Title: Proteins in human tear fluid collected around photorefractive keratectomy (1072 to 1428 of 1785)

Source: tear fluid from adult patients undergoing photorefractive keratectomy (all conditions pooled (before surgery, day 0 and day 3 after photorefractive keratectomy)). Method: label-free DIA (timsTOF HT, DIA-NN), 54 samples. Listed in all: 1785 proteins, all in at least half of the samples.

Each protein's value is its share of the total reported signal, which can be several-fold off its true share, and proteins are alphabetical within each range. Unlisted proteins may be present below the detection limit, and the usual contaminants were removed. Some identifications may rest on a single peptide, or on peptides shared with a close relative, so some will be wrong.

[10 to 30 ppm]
AARS1 (Alanine--tRNA ligase, cytoplasmic) [P49588]; ABHD14A (Protein ABHD14A) [Q9BUJ0]; ABI1 (Abl interactor 1) [Q8IZP0]; ACLY (ATP-citrate synthase) [P53396]; ADPRS (ADP-ribosylhydrolase ARH3) [Q9NX46]; AGA (N(4)-(beta-N-acetylglucosaminyl)-L-asparaginase) [P20933]; AGL (Glycogen debranching enzyme) [P35573]; ANO1 (Anoctamin-1) [Q5XXA6]; ANP32B (Acidic leucine-rich nuclear phosphoprotein 32 family member B) [Q92688]; AP1G1 (AP-1 complex subunit gamma-1) [O43747]; AP1M2 (AP-1 complex subunit mu-2) [Q9Y6Q5].
AP2A1 (AP-2 complex subunit alpha-1) [O95782]; AP2S1 (AP-2 complex subunit sigma) [P53680]; APOB (Apolipoprotein B-100) [P04114]; APP (Amyloid-beta precursor protein) [P05067]; ARCN1 (Coatomer subunit delta) [P48444]; ARHGAP1 (Rho GTPase-activating protein 1) [Q07960]; ARPIN (Arpin) [Q7Z6K5]; ARRDC1 (Arrestin domain-containing protein 1) [Q8N5I2]; ATG3 (Ubiquitin-like-conjugating enzyme ATG3) [Q9NT62]; ATG7 (Ubiquitin-like modifier-activating enzyme ATG7) [O95352]; ATP1B1 (Sodium/potassium-transporting ATPase subunit beta-1) [P05026].
ATP5F1B (ATP synthase F(1) complex subunit beta, mitochondrial) [P06576]; ATP6V1D (V-type proton ATPase subunit D) [Q9Y5K8]; ATP6V1H (V-type proton ATPase subunit H) [Q9UI12]; B3GALT5 (Beta-1,3-galactosyltransferase 5) [Q9Y2C3]; B3GNT2 (N-acetyllactosaminide beta-1,3-N-acetylglucosaminyltransferase 2) [Q9NY97]; B4GALT4 (Beta-1,4-galactosyltransferase 4) [O60513]; BAX (Apoptosis regulator BAX) [Q07812]; BBOX1 (Gamma-butyrobetaine dioxygenase) [O75936]; BCAS1 (Breast carcinoma-amplified sequence 1) [O75363]; BID (BH3-interacting domain death agonist) [P55957]; BTF3 (Transcription factor BTF3) [P20290].
BZW1 (eIF5-mimic protein 2) [Q7L1Q6]; C1QC (Complement C1q subcomponent subunit C) [P02747]; C1S (Complement C1s subcomponent) [P09871]; C5 (Complement C5) [P01031]; C8A (Complement component C8 alpha chain) [P07357]; CAB39L (Calcium-binding protein 39-like) [Q9H9S4]; CAMP (Cathelicidin antimicrobial peptide) [P49913]; CANX (Calnexin) [P27824]; CAT (Catalase) [P04040]; CCS (Copper chaperone for superoxide dismutase) [O14618]; CD2AP (CD2-associated protein) [Q9Y5K6].
CD58 (Lymphocyte function-associated antigen 3) [P19256]; CD81 (CD81 antigen) [P60033]; CFHR1 (Complement factor H-related protein 1) [Q03591]; CFHR2 (Complement factor H-related protein 2) [P36980]; CHAD (Chondroadherin) [O15335]; CHMP3 (Charged multivesicular body protein 3) [Q9Y3E7]; CIAPIN1 (Anamorsin) [Q6FI81]; CIB1 (Calcium and integrin-binding protein 1) [Q99828]; CIRBP (Cold-inducible RNA-binding protein) [Q14011]; CLIC3 (Chloride intracellular channel protein 3) [O95833]; CLIC4 (Chloride intracellular channel protein 4) [Q9Y696].
CLINT1 (Clathrin interactor 1) [Q14677]; CLSTN1 (Calsyntenin-1) [O94985]; CNN2 (Calponin-2) [Q99439]; COASY (Bifunctional coenzyme A synthase) [Q13057]; COL6A2 (Collagen alpha-2(VI) chain) [P12110]; COL9A3 (Collagen alpha-3(IX) chain) [Q14050]; COPB1 (Coatomer subunit beta) [P53618]; COPB2 (Coatomer subunit beta') [P35606]; COPE (Coatomer subunit epsilon) [O14579]; COPG1 (Coatomer subunit gamma-1) [Q9Y678]; COPS5 (COP9 signalosome complex subunit 5) [Q92905].
COPZ1 (Coatomer subunit zeta-1) [P61923]; CPNE1 (Copine-1) [Q99829]; CPNE3 (Copine-3) [O75131]; CRABP2 (Cellular retinoic acid-binding protein 2) [P29373]; CRIP2 (Cysteine-rich protein 2) [P52943]; CRK (Adapter molecule crk) [P46108]; CRYL1 (Lambda-crystallin homolog) [Q9Y2S2]; CST6 (Cystatin-M) [Q15828]; CTNNA1 (Catenin alpha-1) [P35221]; CYFIP1 (Cytoplasmic FMR1-interacting protein 1) [Q7L576]; DCTN1 (Dynactin subunit 1) [Q14203].
DCTN2 (Dynactin subunit 2) [Q13561]; DDAH1 (N(G),N(G)-dimethylarginine dimethylaminohydrolase 1) [O94760]; DDAH2 (Putative hydrolase DDAH2) [O95865]; DDB1 (DNA damage-binding protein 1) [Q16531]; DDI2 (Protein DDI1 homolog 2) [Q5TDH0]; DDX19A (ATP-dependent RNA helicase DDX19A) [Q9NUU7]; DDX39B (Spliceosome RNA helicase DDX39B) [Q13838]; DDX3X (ATP-dependent RNA helicase DDX3X) [O00571]; DERA (Deoxyribose-phosphate aldolase) [Q9Y315]; DGKA (Diacylglycerol kinase alpha) [P23743]; DIAPH1 (Protein diaphanous homolog 1) [O60610].
DNAJB1 (DnaJ homolog subfamily B member 1) [P25685]; DNAJB11 (DnaJ homolog subfamily B member 11) [Q9UBS4]; DNM2 (Dynamin-2) [P50570]; DSG2 (Desmoglein-2) [Q14126]; ECM1 (Extracellular matrix protein 1) [Q16610]; EFEMP2 (EGF-containing fibulin-like extracellular matrix protein 2) [O95967]; EHD1 (EH domain-containing protein 1) [Q9H4M9]; EIF2S3 (Eukaryotic translation initiation factor 2 subunit 3) [P41091]; EIF3A (Eukaryotic translation initiation factor 3 subunit A) [Q14152]; EIF3B (Eukaryotic translation initiation factor 3 subunit B) [P55884]; EIF3F (Eukaryotic translation initiation factor 3 subunit F) [O00303].
EIF3H (Eukaryotic translation initiation factor 3 subunit H) [O15372]; EIF4A2 (Eukaryotic initiation factor 4A-II) [Q14240]; EIF4E (Eukaryotic translation initiation factor 4E) [P06730]; EIF4G1 (Eukaryotic translation initiation factor 4 gamma 1) [Q04637]; EIF5 (Eukaryotic translation initiation factor 5) [P55010]; ELANE (Neutrophil elastase) [P08246]; ENPP3 (Ectonucleotide pyrophosphatase/phosphodiesterase family member 3) [O14638]; ENPP4 (Bis(5'-adenosyl)-triphosphatase ENPP4) [Q9Y6X5]; ENTPD3 (Ectonucleoside triphosphate diphosphohydrolase 3) [O75355]; EPB41L1 (Band 4.1-like protein 1) [Q9H4G0]; EPHX2 (Bifunctional epoxide hydrolase 2) [P34913].
EPRS1 (Bifunctional glutamate/proline--tRNA ligase) [P07814]; ERO1A (ERO1-like protein alpha) [Q96HE7]; ERP29 (Endoplasmic reticulum resident protein 29) [P30040]; EVPL (Envoplakin) [Q92817]; F12 (Coagulation factor XII) [P00748]; FAH (Fumarylacetoacetase) [P16930]; FAM114A1 (Protein NOXP20) [Q8IWE2]; FASN (Fatty acid synthase) [P49327]; FBLN1 (Fibulin-1) [P23142]; FH (Fumarate hydratase, mitochondrial) [P07954]; FKBP3 (Peptidyl-prolyl cis-trans isomerase FKBP3) [Q00688].
FKBP4 (Peptidyl-prolyl cis-trans isomerase FKBP4) [Q02790]; FNTA (Protein farnesyltransferase/geranylgeranyltransferase type-1 subunit alpha) [P49354]; FUT3/FUT5 (3-galactosyl-N-acetylglucosaminide 4-alpha-L-fucosyltransferase FUT3) [P21217]; FZD2/FZD7 (Frizzled-2) [Q14332]; G3BP1 (Ras GTPase-activating protein-binding protein 1) [Q13283]; GALK1 (Galactokinase) [P51570]; GALNT16 (Polypeptide N-acetylgalactosaminyltransferase 16) [Q8N428]; GARS1 (Glycine--tRNA ligase) [P41250]; GART (Trifunctional purine biosynthetic protein adenosine-3) [P22102]; GET3 (ATPase GET3) [O43681]; GLB1L (Beta-galactosidase-1-like protein) [Q6UWU2].
GLRX3 (Glutaredoxin-3) [O76003]; GMPPA (Mannose-1-phosphate guanylyltransferase regulatory subunit alpha) [Q96IJ6]; GNAI3 (Guanine nucleotide-binding protein G(i) subunit alpha-3) [P08754]; GNG12 (Guanine nucleotide-binding protein G(I)/G(S)/G(O) subunit gamma-12) [Q9UBI6]; GNPDA2 (Glucosamine-6-phosphate deaminase 2) [Q8TDQ7]; GNPNAT1 (Glucosamine 6-phosphate N-acetyltransferase) [Q96EK6]; GP2 (Pancreatic secretory granule membrane major glycoprotein GP2) [P55259]; GPRC5A (Retinoic acid-induced protein 3) [Q8NFJ5]; GPRC5B (G-protein coupled receptor family C group 5 member B) [Q9NZH0]; GRB2 (Growth factor receptor-bound protein 2) [P62993]; GSDMD (Gasdermin-D) [P57764].
GSTM1 (Glutathione S-transferase Mu 1) [P09488]; GSTT1 (Glutathione S-transferase theta-1) [P30711]; H2BC26 (Histone H2B type 3-B) [Q8N257]; H3-7 (Histone H3-7) [Q5TEC6]; HARS1 (Histidine--tRNA ligase, cytoplasmic) [P12081]; HBA1 (Hemoglobin subunit alpha) [P69905]; HDGF (Hepatoma-derived growth factor) [P51858]; HDHD2 (Haloacid dehalogenase-like hydrolase domain-containing protein 2) [Q9H0R4]; HGD (Homogentisate 1,2-dioxygenase) [Q93099]; HMGB1 (High mobility group protein B1) [P09429]; HNRNPH1 (Heterogeneous nuclear ribonucleoprotein H) [P31943].
HPRT1 (Hypoxanthine-guanine phosphoribosyltransferase) [P00492]; HS6ST1 (Heparan-sulfate 6-O-sulfotransferase 1) [O60243]; HSP90AB4P (Putative heat shock protein HSP 90-beta 4) [Q58FF6]; ICAM1 (Intercellular adhesion molecule 1) [P05362]; IFT25 (Intraflagellar transport protein 25 homolog) [Q9Y547]; IGHV1-58 (Immunoglobulin heavy variable 1-58) [A0A0C4DH39]; IGKV1D-8 (Immunoglobulin kappa variable 1D-8) [A0A087WSZ0]; IL1RAP (Interleukin-1 receptor accessory protein) [Q9NPH3]; IL34 (Interleukin-34) [Q6ZMJ4]; INPP1 (Inositol polyphosphate 1-phosphatase) [P49441]; ISOC1 (Isochorismatase domain-containing protein 1) [Q96CN7].
IST1 (IST1 homolog) [P53990]; ITPA (Inosine triphosphate pyrophosphatase) [Q9BY32]; JPT2 (Jupiter microtubule associated homolog 2) [Q9H910]; JUP (Junction plakoglobin) [P14923]; KARS1 (Lysine--tRNA ligase) [Q15046]; KIF21A (Kinesin-like protein KIF21A) [Q7Z4S6]; KLK11 (Kallikrein-11) [Q9UBX7]; LIMA1 (LIM domain and actin-binding protein 1) [Q9UHB6]; LMO7 (LIM domain only protein 7) [Q8WWI1]; LRRC47 (Leucine-rich repeat-containing protein 47) [Q8N1G4]; LSM3 (U6 snRNA-associated Sm-like protein LSm3) [P62310].
LTBP1 (Latent-transforming growth factor beta-binding protein 1) [Q14766]; MAL2 (Protein MAL2) [Q969L2]; MAN2A2 (Alpha-mannosidase 2x) [P49641]; MAPK13 (Mitogen-activated protein kinase 13) [O15264]; MB (Myoglobin) [P02144]; MGAM2 (Probable maltase-glucoamylase 2) [Q2M2H8]; MGAT5 (Alpha-1,6-mannosylglycoprotein 6-beta-N-acetylglucosaminyltransferase A) [Q09328]; MGLL (Monoglyceride lipase) [Q99685]; MIEN1 (Migration and invasion enhancer 1) [Q9BRT3]; MMP10 (Stromelysin-2) [P09238]; MOB1B/MOB1A (MOB kinase activator 1B) [Q7L9L4].
MRI1 (Methylthioribose-1-phosphate isomerase) [Q9BV20]; MUC5AC (Mucin-5AC) [P98088]; MUC5B (Mucin-5B) [Q9HC84]; MX1 (Interferon-induced GTP-binding protein Mx1) [P20591]; MYO1C (Unconventional myosin-Ic) [O00159]; MYO6 (Unconventional myosin-VI) [Q9UM54]; MZB1 (Marginal zone B- and B1-cell-specific protein) [Q8WU39]; NCALD (Neurocalcin-delta) [P61601]; NCL (Nucleolin) [P19338]; NECTIN2 (Nectin-2) [Q92692]; NEDD8 (Ubiquitin-like protein NEDD8) [Q15843].
NHLRC2 (NHL repeat-containing protein 2) [Q8NBF2]; NIBAN1 (Protein Niban 1) [Q9BZQ8]; NOMO3/NOMO1/NOMO2 (BOS complex subunit NOMO3) [P69849]; NT5C (5'(3')-deoxyribonucleotidase, cytosolic type) [Q8TCD5]; NT5C3A (Cytosolic 5'-nucleotidase 3A) [Q9H0P0]; NUDC (Nuclear migration protein nudC) [Q9Y266]; NUDT9 (ADP-ribose pyrophosphatase, mitochondrial) [Q9BW91]; OLFM4 (Olfactomedin-4) [Q6UX06]; OLFML3 (Olfactomedin-like protein 3) [Q9NRN5]; OSBP (Oxysterol-binding protein 1) [P22059]; OSTF1 (Osteoclast-stimulating factor 1) [Q92882].
OXSR1 (Serine/threonine-protein kinase OSR1) [O95747]; PABPC1 (Polyadenylate-binding protein 1) [P11940]; PABPC4 (Polyadenylate-binding protein 4) [Q13310]; PACSIN2 (Protein kinase C and casein kinase substrate in neurons protein 2) [Q9UNF0]; PAK2 (Serine/threonine-protein kinase PAK 2) [Q13177]; PBDC1 (Protein PBDC1) [Q9BVG4]; PCDHGB7 (Protocadherin gamma-B7) [Q9Y5F8]; PCDHGC3 (Protocadherin gamma-C3) [Q9UN70]; PCNA (Proliferating cell nuclear antigen) [P12004]; PCYOX1 (Prenylcysteine oxidase 1) [Q9UHG3]; PDAP1 (28 kDa heat- and acid-stable phosphoprotein) [Q13442].
PDCD5 (Programmed cell death protein 5) [O14737]; PFDN6 (Prefoldin subunit 6) [O15212]; PGLYRP2 (N-acetylmuramoyl-L-alanine amidase) [Q96PD5]; PGM3 (Phosphoacetylglucosamine mutase) [O95394]; PHYHD1 (Phytanoyl-CoA dioxygenase domain-containing protein 1) [Q5SRE7]; PIK3IP1 (Phosphoinositide-3-kinase-interacting protein 1) [Q96FE7]; PITHD1 (PITH domain-containing protein 1) [Q9GZP4]; PITPNA (Phosphatidylinositol transfer protein alpha isoform) [Q00169]; PLA2R1 (Secretory phospholipase A2 receptor) [Q13018]; PNPO (Pyridoxine-5'-phosphate oxidase) [Q9NVS9]; PON1 (Serum paraoxonase/arylesterase 1) [P27169].
PPIL1 (Peptidyl-prolyl cis-trans isomerase-like 1) [Q9Y3C6]; PPM1B (Protein phosphatase 1B) [O75688]; PPP3CA (Protein phosphatase 3 catalytic subunit alpha) [Q08209]; PPP5C (Serine/threonine-protein phosphatase 5) [P53041]; PRDX3 (Thioredoxin-dependent peroxide reductase, mitochondrial) [P30048]; PRELP (Prolargin) [P51888]; PRKACA (cAMP-dependent protein kinase catalytic subunit alpha) [P17612]; PRKAG1 (5'-AMP-activated protein kinase subunit gamma-1) [P54619]; PRKAR2A (cAMP-dependent protein kinase type II-alpha regulatory subunit) [P13861]; PRKCD (Protein kinase C delta type) [Q05655]; PSAT1 (Phosphoserine aminotransferase) [Q9Y617].
PSMC1 (26S proteasome regulatory subunit 4) [P62191]; PSMC2 (26S proteasome regulatory subunit 7) [P35998]; PSMC5 (26S proteasome regulatory subunit 8) [P62195]; PSMD1 (26S proteasome non-ATPase regulatory subunit 1) [Q99460]; PSMD10 (26S proteasome non-ATPase regulatory subunit 10) [O75832]; PSMD12 (26S proteasome non-ATPase regulatory subunit 12) [O00232]; PSMD13 (26S proteasome non-ATPase regulatory subunit 13) [Q9UNM6]; PSMD14 (26S proteasome non-ATPase regulatory subunit 14) [O00487]; PSMD3 (26S proteasome non-ATPase regulatory subunit 3) [O43242]; PSMD5 (26S proteasome non-ATPase regulatory subunit 5) [Q16401]; PSMD6 (26S proteasome non-ATPase regulatory subunit 6) [Q15008].
PSMD9 (26S proteasome non-ATPase regulatory subunit 9) [O00233]; PTBP1 (Polypyrimidine tract-binding protein 1) [P26599]; PTGR2 (Prostaglandin reductase 2) [Q8N8N7]; PTPRJ (Receptor-type tyrosine-protein phosphatase eta) [Q12913]; PUDP (Pseudouridine-5'-phosphatase) [Q08623]; QARS1 (Glutamine--tRNA ligase) [P47897]; QDPR (Dihydropteridine reductase) [P09417]; RAB18 (Ras-related protein Rab-18) [Q9NP72]; RAB5B (Ras-related protein Rab-5B) [P61020]; RAB5C (Ras-related protein Rab-5C) [P51148]; RAB6A/RAB6B (Ras-related protein Rab-6A) [P20340].
RAB8A (Ras-related protein Rab-8A) [P61006]; RABGGTB (Geranylgeranyl transferase type-2 subunit beta) [P53611]; RARS1 (Arginine--tRNA ligase, cytoplasmic) [P54136]; RO60 (RNA-binding protein RO60) [P10155]; RPL15 (Large ribosomal subunit protein eL15) [P61313]; RPL18A (Large ribosomal subunit protein eL20) [Q02543]; RPL21 (Large ribosomal subunit protein eL21) [P46778]; RPL23 (Large ribosomal subunit protein uL14) [P62829]; RPL24 (Large ribosomal subunit protein eL24) [P83731]; RPL27 (Large ribosomal subunit protein eL27) [P61353]; RPL27A (Large ribosomal subunit protein uL15) [P46776].
RPL3 (Large ribosomal subunit protein uL3) [P39023]; RPL30 (Large ribosomal subunit protein eL30) [P62888]; RPL35 (Large ribosomal subunit protein uL29) [P42766]; RPL5 (Large ribosomal subunit protein uL18) [P46777]; RPS11 (Small ribosomal subunit protein uS17) [P62280]; RPS19 (Small ribosomal subunit protein eS19) [P39019]; RPS21 (Small ribosomal subunit protein eS21) [P63220]; RPS23 (Small ribosomal subunit protein uS12) [P62266]; RPS24 (Small ribosomal subunit protein eS24) [P62847]; RPS27 (Small ribosomal subunit protein eS27) [P42677]; RPS3A (Small ribosomal subunit protein eS1) [P61247].
RPS4X (Small ribosomal subunit protein eS4, X isoform) [P62701]; RTCB (RNA-splicing ligase RtcB homolog) [Q9Y3I0]; RTN4RL1 (Reticulon-4 receptor-like 1) [Q86UN2]; RTRAF (RNA transcription, translation and transport factor protein) [Q9Y224]; S100A1 (Protein S100-A1) [P23297]; S100A12 (Protein S100-A12) [P80511]; S100A14 (Protein S100-A14) [Q9HCY8]; S100A16 (Protein S100-A16) [Q96FQ6]; SELENOM (Selenoprotein M) [Q8WWX9]; SEPTIN7 (Septin-7) [Q16181]; SEPTIN8 (Septin-8) [Q92599].
SEPTIN9 (Septin-9) [Q9UHD8]; SERPINA4 (Kallistatin) [P29622]; SERPINA7 (Thyroxine-binding globulin) [P05543]; SERPINB13 (Serpin B13) [Q9UIV8]; SERPINB8 (Serpin B8) [P50452]; SERPIND1 (Heparin cofactor 2) [P05546]; SH3BGRL2 (SH3 domain-binding glutamic acid-rich-like protein 2) [Q9UJC5]; SH3GL1 (Endophilin-A2) [Q99961]; SHTN1 (Shootin-1) [A0MZ66]; SLC3A2 (Amino acid transporter heavy chain SLC3A2) [P08195]; SLC44A2 (Choline transporter-like protein 2) [Q8IWA5].
SLC5A8 (Sodium-coupled monocarboxylate transporter 1) [Q8N695]; SMR3B (Submaxillary gland androgen-regulated protein 3B) [P02814]; SNF8 (Vacuolar-sorting protein SNF8) [Q96H20]; SNRPD3 (Small nuclear ribonucleoprotein Sm D3) [P62318]; SNRPE (Small nuclear ribonucleoprotein E) [P62304]; SNX6 (Sorting nexin-6) [Q9UNH7]; SPTAN1 (Spectrin alpha chain, non-erythrocytic 1) [Q13813]; SRI (Sorcin) [P30626]; ST14 (Suppressor of tumorigenicity 14 protein) [Q9Y5Y6]; ST3GAL6 (Type 2 lactosamine alpha-2,3-sialyltransferase) [Q9Y274]; ST6GALNAC6 (Alpha-N-acetylgalactosaminide alpha-2,6-sialyltransferase 6) [Q969X2].
STARD10 (START domain-containing protein 10) [Q9Y365]; STAT1 (Signal transducer and activator of transcription 1-alpha/beta) [P42224]; STK26 (Serine/threonine-protein kinase 26) [Q9P289]; SULF2 (Extracellular sulfatase Sulf-2) [Q8IWU5]; SULT1A1 (Sulfotransferase 1A1) [P50225]; SULT2B1 (Sulfotransferase 2B1) [O00204]; SYNCRIP (Heterogeneous nuclear ribonucleoprotein Q) [O60506]; TFG (Protein TFG) [Q92734]; TGFB2 (Transforming growth factor beta-2 proprotein) [P61812]; TLN1 (Talin-1) [Q9Y490]; TOLLIP (Toll-interacting protein) [Q9H0E2].
TPD52L1 (Tumor protein D53) [Q16890]; TPPP (Tubulin polymerization-promoting protein) [O94811]; TRIM25 (E3 ubiquitin/ISG15 ligase TRIM25) [Q14258]; TRIP10 (Cdc42-interacting protein 4) [Q15642]; TUBB4A (Tubulin beta-4A chain) [P04350]; TXNDC16 (Thioredoxin domain-containing protein 16) [Q9P2K2]; UAP1 (UDP-N-acetylhexosamine pyrophosphorylase) [Q16222]; UBA5 (Ubiquitin-like modifier-activating enzyme 5) [Q9GZZ9]; UBA6 (Ubiquitin-like modifier-activating enzyme 6) [A0AVT1]; UBE2K (Ubiquitin-conjugating enzyme E2 K) [P61086]; UBE2L6 (Ubiquitin/ISG15-conjugating enzyme E2 L6) [O14933].
UFC1 (Ubiquitin-fold modifier-conjugating enzyme 1) [Q9Y3C8]; UFD1 (Ubiquitin recognition factor in ER-associated degradation protein 1) [Q92890]; UGDH (UDP-glucose 6-dehydrogenase) [O60701]; UGGT1 (UDP-glucose:glycoprotein glucosyltransferase 1) [Q9NYU2]; UXS1 (UDP-glucuronic acid decarboxylase 1) [Q8NBZ7]; VIM (Vimentin) [P08670]; VPS26A (Vacuolar protein sorting-associated protein 26A) [O75436]; VPS36 (Vacuolar protein-sorting-associated protein 36) [Q86VN1]; VTCN1 (V-set domain-containing T-cell activation inhibitor 1) [Q7Z7D3]; XDH (Xanthine dehydrogenase/oxidase) [P47989]; XPO1 (Exportin-1) [O14980].
XRCC6 (X-ray repair cross-complementing protein 6) [P12956]; XYLT2 (Xylosyltransferase 2) [Q9H1B5]; YAP1 (Transcriptional coactivator YAP1) [P46937]; YARS1 (Tyrosine--tRNA ligase, cytoplasmic) [P54577]; ZNF185 (Zinc finger protein 185) [O15231].